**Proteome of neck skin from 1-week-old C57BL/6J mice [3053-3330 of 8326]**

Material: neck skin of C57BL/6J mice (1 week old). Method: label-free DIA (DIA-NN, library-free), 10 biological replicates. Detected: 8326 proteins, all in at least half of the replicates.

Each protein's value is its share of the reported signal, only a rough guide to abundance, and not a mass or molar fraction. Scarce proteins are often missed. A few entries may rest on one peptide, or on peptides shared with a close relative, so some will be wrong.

rank,gene_name,accession,protein_name,abundance (ppm),found_in
3053,Nup153,E9Q3G8,Nuclear pore complex protein Nup153,28,10/10
3054,Cyp2s1,Q9DBX6,Cytochrome P450 2S1,28,10/10
3055,Ccdc6,D3YZP9,Coiled-coil domain-containing protein 6,28,10/10
3056,Isg15,Q64339,Ubiquitin-like protein ISG15,28,10/10
3057,Espl1,P60330,Separin,28,10/10
3058,Serpina12,Q7TMF5,Serpin A12,28,10/10
3059,Dpm3,Q9D1Q4,Dolichol-phosphate mannosyltransferase subunit 3,28,10/10
3060,Ammecr1,Q9JHT5,Nuclear protein AMMECR1,28,10/10
3061,Lclat1,Q3UN02,Lysocardiolipin acyltransferase 1,28,10/10
3062,Tmbim6,Q9D2C7,Bax inhibitor 1,28,10/10
3063,Ppp4r1,Q8K2V1,Serine/threonine-protein phosphatase 4 regulatory subunit 1,28,10/10
3064,Mvd,Q99JF5,Diphosphomevalonate decarboxylase,28,10/10
3065,Serpina6,Q06770,Corticosteroid-binding globulin,28,9/10
3066,Map6,Q7TSJ2,Microtubule-associated protein 6,28,10/10
3067,Polrmt,Q8BKF1,"DNA-directed RNA polymerase, mitochondrial",28,9/10
3068,Lpgat1,Q91YX5,Acyl-CoA:lysophosphatidylglycerol acyltransferase 1,28,10/10
3069,Sntb1,Q99L88,Beta-1-syntrophin,28,10/10
3070,Acsl3,Q9CZW4,Fatty acid CoA ligase Acsl3,28,10/10
3071,Tmem11,Q8BK08,"Transmembrane protein 11, mitochondrial",28,10/10
3072,Tmem214,Q8BM55,Transmembrane protein 214,28,10/10
3073,Gfm1,Q8K0D5,"Elongation factor G, mitochondrial",28,10/10
3074,Gid8,Q9D7M1,Glucose-induced degradation protein 8 homolog,28,10/10
3075,Phlda3,Q9WV95,Pleckstrin homology-like domain family A member 3,28,10/10
3076,Ndufa1,O35683,NADH dehydrogenase [ubiquinone] 1 alpha subcomplex subunit 1,28,10/10
3077,Cert1,Q9EQG9,Ceramide transfer protein,28,10/10
3078,Serpinb9,O08797,Leukocyte elastase inhibitor,28,10/10
3079,Cobll1,Q3UMF0,Cordon-bleu protein-like 1,28,10/10
3080,Snx27,Q3UHD6,Sorting nexin-27,28,10/10
3081,Kpna1,Q60960,Importin subunit alpha-5,28,10/10
3082,Selenot,P62342,Thioredoxin reductase-like selenoprotein T,28,10/10
3083,Ces2g,E9PV38,Carboxylic ester hydrolase,28,10/10
3084,Cdk4,P30285,Cyclin-dependent kinase 4,28,10/10
3085,Rcor1,Q8CFE3,REST corepressor 1,28,10/10
3086,Aarsd1,Q3THG9,Alanyl-tRNA editing protein Aarsd1,28,10/10
3087,Hmbs,P22907,Porphobilinogen deaminase,28,10/10
3088,Fa2h,Q5MPP0,Fatty acid 2-hydroxylase,28,10/10
3089,Prom2,Q3UUY6,Prominin-2,28,10/10
3090,Ace2,Q8R0I0,Angiotensin-converting enzyme 2,28,10/10
3091,Clpx,Q9JHS4,"ATP-dependent clpX-like chaperone, mitochondrial",28,10/10
3092,Fkbp8,O35465,Peptidyl-prolyl cis-trans isomerase FKBP8,28,10/10
3093,Alox5ap,P30355,Arachidonate 5-lipoxygenase-activating protein,28,10/10
3094,Rfk,Q8CFV9,Riboflavin kinase,28,10/10
3095,Tax1bp3,Q9DBG9,Tax1-binding protein 3,28,10/10
3096,Mrpl9,Q99N94,Large ribosomal subunit protein bL9m,28,10/10
3097,Lonp2,Q9DBN5,"Lon protease homolog 2, peroxisomal",28,10/10
3098,Lemd2,Q6DVA0,LEM domain-containing protein 2,28,10/10
3099,Nhp2,Q9CRB2,H/ACA ribonucleoprotein complex subunit 2,28,10/10
3100,Sec24a,Q3U2P1,Protein transport protein Sec24A,28,10/10
3101,Cfb,P04186,Complement factor B,27,10/10
3102,Mgl2,A9XX86,Macrophage galactose N-acetyl-galactosamine specific lectin 2 isoform i,27,10/10
3103,Sar1a,P36536,Small COPII coat GTPase SAR1A,27,10/10
3104,Tiprl,Q8BH58,TIP41-like protein,27,10/10
3105,Mansc4,Q3UU94,MANSC domain-containing protein 4,27,10/10
3106,Fkbp7,O54998,Peptidyl-prolyl cis-trans isomerase FKBP7,27,10/10
3107,Dynlt1,P51807,Dynein light chain Tctex-type 1,27,10/10
3108,Vps4a,Q8VEJ9,Vacuolar protein sorting-associated protein 4A,27,10/10
3109,Ctdp1,Q7TSG2,RNA polymerase II subunit A C-terminal domain phosphatase,27,10/10
3110,Ppfia1,B2RXQ2,Ppfia1 protein,27,10/10
3111,Hs1bp3,Q3TC93,HCLS1-binding protein 3,27,10/10
3112,Cog6,Q8R3I3,Conserved oligomeric Golgi complex subunit 6,27,10/10
3113,Rap1a,P62835,Ras-related protein Rap-1A,27,10/10
3114,Dctn4,Q8CBY8,Dynactin subunit 4,27,10/10
3115,Wdr12,Q9JJA4,Ribosome biogenesis protein WDR12,27,10/10
3116,Gabpa,Q00422,GA-binding protein alpha chain,27,10/10
3117,Itm2b,O89051,Integral membrane protein 2B,27,10/10
3118,Q9D454,Q9D454,Uncharacterized protein CXorf49 homolog,27,8/10
3119,Tlcd3a,Q5ND56,TLC domain-containing protein 3A,27,10/10
3120,Septin10,Q8C650,Septin-10,27,10/10
3121,Gipc1,Q9Z0G0,PDZ domain-containing protein GIPC1,27,10/10
3122,Arl2,Q9D0J4,ADP-ribosylation factor-like protein 2,27,10/10
3123,Mrpl47,Q8K2Y7,Large ribosomal subunit protein uL29m,27,10/10
3124,Ncoa5,Q91W39,Nuclear receptor coactivator 5,27,10/10
3125,Shoc2,O88520,Leucine-rich repeat protein SHOC-2,27,10/10
3126,Ada,P03958,Adenosine deaminase,27,10/10
3127,Efl1,Q8C0D5,Elongation factor-like GTPase 1,27,10/10
3128,Polr2c,P97760,DNA-directed RNA polymerase II subunit RPB3,27,10/10
3129,Fam107b,Q3TGF2,Protein FAM107B,27,10/10
3130,Atxn7l3b,Q3UD01,Ataxin-7-like protein 3B,27,10/10
3131,Skic2,Q6NZR5,Superkiller complex protein 2,27,10/10
3132,Ttc1,Q91Z38,Tetratricopeptide repeat protein 1,27,10/10
3133,Sra1,Q80VJ2,Steroid receptor RNA activator 1,27,10/10
3134,Bend7,Q8BSV3,BEN domain-containing protein 7,27,10/10
3135,Pym1,Q8CHP5,Partner of Y14 and mago,27,10/10
3136,Stat6,P52633,Signal transducer and transcription activator 6,27,10/10
3137,Bckdha,P50136,"2-oxoisovalerate dehydrogenase subunit alpha, mitochondrial",27,10/10
3138,Gng10,Q9CXP8,Guanine nucleotide-binding protein G(I)/G(S)/G(O) subunit gamma-10,27,10/10
3139,Gnaq,P21279,Guanine nucleotide-binding protein G(q) subunit alpha,27,10/10
3140,Map7d1,A2AJI0,MAP7 domain-containing protein 1,27,10/10
3141,Kdelr3,Q8R1L4,ER lumen protein-retaining receptor 3,27,10/10
3142,Emc6,Q9CQW0,ER membrane protein complex subunit 6,27,9/10
3143,Tmem9b,Q9JJR8,Transmembrane protein 9B,27,10/10
3144,Scn7a,B1AYL1,Sodium channel protein type 7 subunit alpha,27,10/10
3145,Ssu72,Q9CY97,RNA polymerase II subunit A C-terminal domain phosphatase SSU72,27,10/10
3146,Lrba,Q9ESE1,Lipopolysaccharide-responsive and beige-like anchor protein,27,10/10
3147,Myo5a,Q99104,Unconventional myosin-Va,27,10/10
3148,Kif22,Q3V300,Kinesin-like protein KIF22,27,10/10
3149,Cyp4f39,Q8BGU0,"Cytochrome P450, family 4, subfamily f, polypeptide 39",27,10/10
3150,Exoc7,O35250,Exocyst complex component 7,27,10/10
3151,Dcaf7,P61963,DDB1- and CUL4-associated factor 7,27,10/10
3152,Syap1,Q9D5V6,Synapse-associated protein 1,27,10/10
3153,Vps45,P97390,Vacuolar protein sorting-associated protein 45,27,10/10
3154,Krt23,Q99PS0,"Keratin, type I cytoskeletal 23",27,10/10
3155,Irgq,Q8VIM9,Immunity-related GTPase family Q protein,27,10/10
3156,Scamp2,Q9ERN0,Secretory carrier-associated membrane protein 2,27,10/10
3157,Pfn3,Q9DAD6,Profilin-3,27,10/10
3158,Or12e10,A0A1L1STL1,Olfactory receptor,27,8/10
3159,Me2,Q99KE1,"NAD-dependent malic enzyme, mitochondrial",27,10/10
3160,Fam114a2,Q8VE88,Protein FAM114A2,27,10/10
3161,Mta1,Q8K4B0,Metastasis-associated protein MTA1,27,10/10
3162,Nras,P08556,GTPase NRas,27,10/10
3163,Phc2,Q9QWH1,Polyhomeotic-like protein 2,27,10/10
3164,Lrrc38,A2VDH3,Leucine-rich repeat-containing protein 38,27,10/10
3165,Shtn1,Q8K2Q9,Shootin-1,27,10/10
3166,Serpinb3b,Q9D1Q5,"Serine (or cysteine) peptidase inhibitor, clade B (ovalbumin), member 3B",27,10/10
3167,Myot,Q9JIF9,Myotilin,27,10/10
3168,Slc6a19,Q9D687,Sodium-dependent neutral amino acid transporter B(0)AT1,27,10/10
3169,Krt2,Q3TTY5,"Keratin, type II cytoskeletal 2 epidermal",27,10/10
3170,Poglut3,G5E897,Protein O-glucosyltransferase 3,27,10/10
3171,Ppp4r3a,Q6P2K6,Serine/threonine-protein phosphatase 4 regulatory subunit 3A,27,10/10
3172,Tmed3,Q78IS1,Transmembrane emp24 domain-containing protein 3,27,10/10
3173,Itgb5,O70309,Integrin beta-5,26,10/10
3174,mt-Co3,P00416,Cytochrome c oxidase subunit 3,26,10/10
3175,Gnl1,P36916,Guanine nucleotide-binding protein-like 1,26,10/10
3176,Nfyc,P70353,Nuclear transcription factor Y subunit gamma,26,10/10
3177,Arfgef1,G3X9K3,Brefeldin A-inhibited guanine nucleotide-exchange protein 1,26,10/10
3178,Cdh6,P97326,Cadherin-6,26,10/10
3179,Prkra,Q9WTX2,Interferon-inducible double-stranded RNA-dependent protein kinase activator A,26,10/10
3180,Slc23a1,Q9Z2J0,Solute carrier family 23 member 1,26,7/10
3181,Sec63,Q8VHE0,Translocation protein SEC63 homolog,26,10/10
3182,Rbm42,Q91V81,RNA-binding protein 42,26,10/10
3183,Ly6g6d,Q9Z1Q3,Lymphocyte antigen 6 complex locus protein G6d,26,10/10
3184,Castor1,Q9CWQ8,Cytosolic arginine sensor for mTORC1 subunit 1,26,10/10
3185,Commd3,Q63829,COMM domain-containing protein 3,26,10/10
3186,Ubap2,Q91VX2,Ubiquitin-associated protein 2,26,10/10
3187,Ank3,G5E8K5,Ankyrin-3,26,10/10
3188,Taco1,Q8K0Z7,Translational activator of cytochrome c oxidase 1,26,10/10
3189,Dock9,Q8BIK4,Dedicator of cytokinesis protein 9,26,10/10
3190,Serpina1e,Q00898,Alpha-1-antitrypsin 1-5,26,10/10
3191,B3gnt6,Q3USF0,"Acetylgalactosaminyl-O-glycosyl-glycoprotein beta-1,3-N-acetylglucosaminyltransferase",26,9/10
3192,Trmt5,Q9D0C4,tRNA (guanine(37)-N(1))-methyltransferase,26,10/10
3193,Ormdl2,Q9CQZ0,ORM1-like protein 2,26,10/10
3194,Tmx2,Q9D710,Thioredoxin-related transmembrane protein 2,26,10/10
3195,Ptges,Q9JM51,Prostaglandin E synthase,26,10/10
3196,Babam1,Q3UI43,BRISC and BRCA1-A complex member 1,26,10/10
3197,Ptpn6,P29351,Tyrosine-protein phosphatase non-receptor type 6,26,10/10
3198,Mix23,Q8R3Q6,Protein MIX23,26,10/10
3199,Man1c1,Q6NXK9,"alpha-1,2-Mannosidase",26,10/10
3200,Cdc73,Q8JZM7,Parafibromin,26,10/10
3201,Cntnap2,Q9CPW0,Contactin-associated protein-like 2,26,10/10
3202,Arfgap3,Q9D8S3,ADP-ribosylation factor GTPase-activating protein 3,26,10/10
3203,Cstf3,Q99LI7,Cleavage stimulation factor subunit 3,26,10/10
3204,Acap2,Q6ZQK5,"Arf-GAP with coiled-coil, ANK repeat and PH domain-containing protein 2",26,10/10
3205,Psen1,P49769,Presenilin-1,26,10/10
3206,Gda,Q9R111,Guanine deaminase,26,10/10
3207,Tsr1,Q5SWD9,Pre-rRNA-processing protein TSR1 homolog,26,10/10
3208,Smdt1,Q9DB10,"Essential MCU regulator, mitochondrial",26,10/10
3209,Mtx2,O88441,Metaxin-2,26,10/10
3210,Ppp5c,Q60676,Serine/threonine-protein phosphatase 5,26,10/10
3211,Sprr2d,O70555,Small proline-rich protein 2D,26,8/10
3212,Tprkb,Q8QZZ7,EKC/KEOPS complex subunit Tprkb,26,10/10
3213,Nudt4,Q8R2U6,Diphosphoinositol polyphosphate phosphohydrolase 2,26,10/10
3214,Fstl1,Q62356,Follistatin-related protein 1,26,10/10
3215,Iap,P03975,IgE-binding protein,26,10/10
3216,Mrpl45,Q9D0Q7,Large ribosomal subunit protein mL45,26,10/10
3217,Ikbip,Q9DBZ1,Inhibitor of nuclear factor kappa-B kinase-interacting protein,26,10/10
3218,Ube3c,Q80U95,Ubiquitin-protein ligase E3C,26,10/10
3219,Fmr1,P35922,Fragile X messenger ribonucleoprotein 1,26,10/10
3220,Ghitm,Q91VC9,Growth hormone-inducible transmembrane protein,26,10/10
3221,Rela,Q04207,Transcription factor p65,26,10/10
3222,Sirt2,Q8VDQ8,NAD-dependent protein deacetylase sirtuin-2,26,10/10
3223,Gaa,P70699,Lysosomal alpha-glucosidase,26,10/10
3224,Rxra,P28700,Retinoic acid receptor RXR-alpha,26,10/10
3225,Swi5,Q8K3D3,DNA repair protein SWI5 homolog,26,10/10
3226,Adar,Q99MU3,Double-stranded RNA-specific adenosine deaminase,26,10/10
3227,Cmtr1,Q9DBC3,Cap-specific mRNA (nucleoside-2'-O-)-methyltransferase 1,26,10/10
3228,Dnajc1,Q61712,DnaJ homolog subfamily C member 1,26,10/10
3229,Mink1,Q9JM52,Misshapen-like kinase 1,26,10/10
3230,Rbms1,Q91W59,"RNA-binding motif, single-stranded-interacting protein 1",26,10/10
3231,Irf3,P70671,Interferon regulatory factor 3,26,10/10
3232,H2-Ob,A0A494BB12,"Histocompatibility 2, O region beta locus",26,6/10
3233,Bbs1,Q3V3N7,BBSome complex member BBS1,26,10/10
3234,Sh3pxd2b,A2AAY5,SH3 and PX domain-containing protein 2B,26,10/10
3235,Osbpl1a,Q91XL9,Oxysterol-binding protein-related protein 1,26,10/10
3236,Snx4,Q91YJ2,Sorting nexin-4,26,10/10
3237,Pecam1,Q08481,Platelet endothelial cell adhesion molecule,26,10/10
3238,Dnmt3a,O88508,DNA (cytosine-5)-methyltransferase 3A,26,10/10
3239,Mapre2,Q8R001,Microtubule-associated protein RP/EB family member 2,26,10/10
3240,Vps13c,Q8BX70,Intermembrane lipid transfer protein VPS13C,26,10/10
3241,Ntmt1,Q8R2U4,N-terminal Xaa-Pro-Lys N-methyltransferase 1,26,10/10
3242,Nelfb,Q8C4Y3,Negative elongation factor B,25,10/10
3243,Numbl,O08919,Numb-like protein,25,10/10
3244,Krt35,Q497I4,"Keratin, type I cuticular Ha5",25,10/10
3245,Camk1,Q91YS8,Calcium/calmodulin-dependent protein kinase type 1,25,10/10
3246,Sh3bp1,P55194,SH3 domain-binding protein 1,25,10/10
3247,Tyr,P11344,Tyrosinase,25,10/10
3248,Nfu1,Q9QZ23,"NFU1 iron-sulfur cluster scaffold homolog, mitochondrial",25,10/10
3249,Pgam5,Q8BX10,"Serine/threonine-protein phosphatase PGAM5, mitochondrial",25,10/10
3250,Agfg1,Q8K2K6,Arf-GAP domain and FG repeat-containing protein 1,25,10/10
3251,Papola,Q61183,Poly(A) polymerase alpha,25,10/10
3252,H2-Q7,P14429,"H-2 class I histocompatibility antigen, Q7 alpha chain",25,10/10
3253,Xpot,Q9CRT8,Exportin-T,25,10/10
3254,Mms19,Q9D071,MMS19 nucleotide excision repair protein homolog,25,10/10
3255,Sec16a,E9QAT4,Protein transport protein Sec16A,25,10/10
3256,Xrcc6,P23475,X-ray repair cross-complementing protein 6,25,10/10
3257,Utp4,Q8R2N2,U3 small nucleolar RNA-associated protein 4 homolog,25,10/10
3258,F3,P20352,Tissue factor,25,10/10
3259,Pon3,Q62087,Serum paraoxonase/lactonase 3,25,10/10
3260,Alg5,Q9DB25,Dolichyl-phosphate beta-glucosyltransferase,25,10/10
3261,Krtap6-5,Q925H3,Keratin-associated protein 6-5,25,10/10
3262,Syngr1,O55100,Synaptogyrin-1,25,10/10
3263,Rrp9,Q91WM3,U3 small nucleolar RNA-interacting protein 2,25,10/10
3264,Crnkl1,P63154,Crooked neck-like protein 1,25,10/10
3265,Exoc2,Q9D4H1,Exocyst complex component 2,25,10/10
3266,Slc6a11,P31650,Sodium- and chloride-dependent GABA transporter 3,25,10/10
3267,Ciapin1,Q8WTY4,Anamorsin,25,10/10
3268,Hrg,Q9ESB3,Histidine-rich glycoprotein,25,10/10
3269,Rab3gap2,Q8BMG7,Rab3 GTPase-activating protein non-catalytic subunit,25,10/10
3270,Rasa1,E9PYG6,RAS p21 protein activator 1,25,10/10
3271,Q6PIU9,Q6PIU9,Uncharacterized protein FLJ45252 homolog,25,10/10
3272,Engase,Q8BX80,Cytosolic endo-beta-N-acetylglucosaminidase,25,10/10
3273,Exosc4,Q921I9,Exosome complex component RRP41,25,10/10
3274,Fam83c,A2ARK0,Protein FAM83C,25,10/10
3275,Rpe,Q8VEE0,Ribulose-phosphate 3-epimerase,25,10/10
3276,Fv4,P11370,Retrovirus-related Env polyprotein from Fv-4 locus,25,10/10
3277,Ufl1,Q8CCJ3,E3 UFM1-protein ligase 1,25,10/10
3278,Thbs1,P35441,Thrombospondin-1,25,10/10
3279,H2-Q10,P01898,"H-2 class I histocompatibility antigen, Q10 alpha chain",25,9/10
3280,Plxdc2,Q9DC11,Plexin domain-containing protein 2,25,10/10
3281,Gm5591,Q8CDK1,Predicted gene 5591,25,9/10
3282,Rcn2,Q8BP92,Reticulocalbin-2,25,10/10
3283,Bicdl2,Q8CHW5,BICD family-like cargo adapter 2,25,10/10
3284,Padi4,Q9Z183,Protein-arginine deiminase type-4,25,10/10
3285,Vamp7,P70280,Vesicle-associated membrane protein 7,25,10/10
3286,Stk38,Q91VJ4,Serine/threonine-protein kinase 38,25,10/10
3287,Anapc13,Q8R034,Anaphase-promoting complex subunit 13,25,10/10
3288,Eefsec,Q9JHW4,Selenocysteine-specific elongation factor,25,10/10
3289,Cnpy3,Q9DAU1,Protein canopy homolog 3,25,10/10
3290,Pafah2,Q8VDG7,"Platelet-activating factor acetylhydrolase 2, cytoplasmic",25,10/10
3291,Wnk1,P83741,Serine/threonine-protein kinase WNK1,25,10/10
3292,Emc3,Q99KI3,ER membrane protein complex subunit 3,25,10/10
3293,Klc2,O88448,Kinesin light chain 2,25,10/10
3294,Rbms2,Q8VC70,"RNA-binding motif, single-stranded-interacting protein 2",25,10/10
3295,Prorsd1,Q9D820,Prolyl-tRNA synthetase associated domain-containing protein 1,25,10/10
3296,Lancl2,Q9JJK2,LanC-like protein 2,25,10/10
3297,Smyd5,Q3TYX3,Protein-lysine N-trimethyltransferase SMYD5,25,10/10
3298,Mcu,Q3UMR5,"Calcium uniporter protein, mitochondrial",25,10/10
3299,Ugt1a1,Q63886,UDP-glucuronosyltransferase 1A1,25,10/10
3300,Poldip3,Q8BG81,Polymerase delta-interacting protein 3,25,10/10
3301,Uhrf1,Q8VDF2,E3 ubiquitin-protein ligase UHRF1,25,10/10
3302,Pals2,Q9JLB0,Protein PALS2,25,10/10
3303,Ppie,Q9QZH3,Peptidyl-prolyl cis-trans isomerase E,25,10/10
3304,Ptrh2,Q8R2Y8,"Peptidyl-tRNA hydrolase 2, mitochondrial",25,10/10
3305,Clybl,Q8R4N0,"Citramalyl-CoA lyase, mitochondrial",25,10/10
3306,Acp2,P24638,Lysosomal acid phosphatase,25,10/10
3307,Cdk5rap3,Q99LM2,CDK5 regulatory subunit-associated protein 3,25,10/10
3308,Phyhip,Q8K0S0,Phytanoyl-CoA hydroxylase-interacting protein,25,10/10
3309,Eif4a2,P10630,Eukaryotic initiation factor 4A-II,25,10/10
3310,Carnmt1,Q80UY1,Carnosine N-methyltransferase,25,10/10
3311,Awat1,A2ADU9,Acyl-CoA wax alcohol acyltransferase 1,25,10/10
3312,Usp47,Q8BY87,Ubiquitin carboxyl-terminal hydrolase 47,25,10/10
3313,Kdsr,Q6GV12,3-ketodihydrosphingosine reductase,25,10/10
3314,Cthrc1,Q9D1D6,Collagen triple helix repeat-containing protein 1,25,10/10
3315,Tmem258,P61166,Dolichyl-diphosphooligosaccharide--protein glycosyltransferase subunit TMEM258,25,10/10
3316,Tiam1,Q60610,Rho guanine nucleotide exchange factor TIAM1,25,10/10
3317,Hipk3,Q9ERH7,Homeodomain-interacting protein kinase 3,25,10/10
3318,Uqcc2,Q9CQY6,Ubiquinol-cytochrome c reductase complex assembly factor 2,25,9/10
3319,Iws1,Q8C1D8,Protein IWS1 homolog,25,10/10
3320,Tmem65,Q4VAE3,Transmembrane protein 65,25,10/10
3321,Pdk3,Q922H2,"[Pyruvate dehydrogenase (acetyl-transferring)] kinase isozyme 3, mitochondrial",25,10/10
3322,Bpifc,Q8C186,BPI fold-containing family C protein,25,10/10
3323,Pip4k2c,Q91XU3,Phosphatidylinositol 5-phosphate 4-kinase type-2 gamma,25,10/10
3324,Adgrg1,Q8K209,Adhesion G-protein coupled receptor G1,25,10/10
3325,Cpe,Q00493,Carboxypeptidase E,25,10/10
3326,Slc27a6,E9Q9W4,Long-chain fatty acid transport protein 6,25,10/10
3327,Tmem164,Q6PHN7,Transmembrane protein 164,25,10/10
3328,Rab32,Q9CZE3,Ras-related protein Rab-32,25,10/10
3329,Osbpl8,B9EJ86,Oxysterol-binding protein-related protein 8,25,10/10
3330,Lgals9,O08573,Galectin-9,25,10/10